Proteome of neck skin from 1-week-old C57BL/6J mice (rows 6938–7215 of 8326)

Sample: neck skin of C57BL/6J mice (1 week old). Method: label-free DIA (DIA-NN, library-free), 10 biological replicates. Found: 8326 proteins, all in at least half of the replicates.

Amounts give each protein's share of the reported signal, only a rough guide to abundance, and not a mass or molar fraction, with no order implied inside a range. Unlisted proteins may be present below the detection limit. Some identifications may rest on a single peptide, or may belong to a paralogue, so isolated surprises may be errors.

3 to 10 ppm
2700097O09Rik
Abca1
Abca3
Abcc4
Abcc9
Abcd4
Ablim2
Accs
Actr8
Adamtsl4
Adgra2
Adissp
Agap3
Alg1
Alg8
Alox5
Ankrd50
Ankrd54
Ano9
Ap4b1
Aplf
Arhgap42
Arid5b
Arl14ep
Asah2
Asxl2
Bckdk
Bcl2l14
Bid
Bloc1s5
Bltp3b
Brd8
Bud23
C1qb
C1ra
Caap1
Calca
Calhm2
Caskin2
Ccdc18
Ccnd2
Cdc42ep2
Cdh17
Cdyl
Cenpp
Chchd1
Chil3
Cnksr3
Coa5
Cpz
Crct1
Custos
Cyp26b1
Cyp2b9
Dip2a
Dnajc21
Dok7
Dpyd
Dsn1
Ebf3
Eepd1
Efcab14
Efna5
Elf1
Enpp5
Ep400
Ezh2
F8a1
Fam151b
Fam89b
Fars2
Fez2
Fgd5
Fhip1a
Frs2
Gas2
Gas6
Gdpgp1
Gemin2
Gins2
Glb1l
Glcci1
Gle1
Gm10033
Gm19402
Gpat4
Grpel2
H2-DMb2
Hcrtr2
Helz2
Hmbox1
Hmg20b
Hpgds
Icmt
Ifi205a
Ift74
Igkv6-13
Igkv9-120
Il19
Inip
Ino80c
Inpp5f
Ipo13
Iqsec2
Isca1
Jcad
Kat5
Kbtbd2
Kctd17
Kdf1
Kdm4a
Khnyn
Kif14
Kif16b
Klhl25
Kprp
Kri1
Krtap26-1
Leng8
Lmod3
Lpxn
Lrch4
Lrrc14
Lrrc8e
LRWD1
Ltbp1
Mapda
Marf1
Mcf2
Med13
Med16
Med20
Med21
Med6
Megf6
Meis1
Mfsd6
Mindy2
Mkrn1
Mmtag2
Mon1a
Morn1
Mpv17
Mrpl51
Mtatp6
Mtcl2
Mtfr1
Mustn1
Mylk2
Myo19
Myo1g
Mzt1
N4bp3
Nbeal2
Ncf1
Ncoa3
Ncoa6
Ndst1
Nfkbia
Nom1
Nr2c2
Nsun6
Oma1
Orc3
Otop3
P20040, H-2 class II histocompatibility antigen, E-Q beta chain
P2rx7
Pacs2
Parp2
Pclaf
Pde3a
Pde4dip
Peak1
Phaf1
Phf23
Phkg2
Pi4k2b
Pid1
Pigo
Pip4p2
Plcb4
Plpp6
Pnkd
Pole
Polr1a
Ppcdc
Ppp1r37
Prdm10
Prkaa2
Prnd
Proser2
Prxl2c
Ptn
Ptprm
Ptx3
Q3TQI7, Splicing factor C9orf78 homolog
Q5XFZ0, UPF0711 protein C18orf21 homolog
Qrsl1
R3hcc1l
Rab19
Rab43
Ranbp6
Rasa2
Rb1cc1
Rbl1
Rbm12b2
Rictor
Rnf25
Rrp8
Rsl24d1
Samd1
Saraf
Sat2
Scarf2
Scgb1b27
Senp7
Sestd1
Sgcg
Sh3d19
Siae
Sipa1l1
Sirt7
Slc25a40
Slc25a46
Slc35e1
Slc41a3
Slc5a3
Slc6a6
Smc5
Smcr8
Smim11
Smurf2
Snrk
Snx15
Snx8
Spint2
Spout1
Srd5a3
Tada2b
Taf10
Taf5l
Tbc1d2
Tbc1d22b
Tbc1d23
Tbc1d24
Tcf25
Tefm
Tex30
Tlk2
Tmed8
Tmem120b
Tmem209
Tmem223
Tmem259
Tmem40
Tmppe
Tpcn1
Trim32
Trub1
Tsen2
Tspan13
Tuba3a
Uqcc5
Urb1
Vamp4
Vars2
Was
Wdfy2
Wdr20
Wdr53
Xpnpep2
Yeats4
Zbtb20
Zfp91
Zfyve19
Znf219
Znf346
Znf830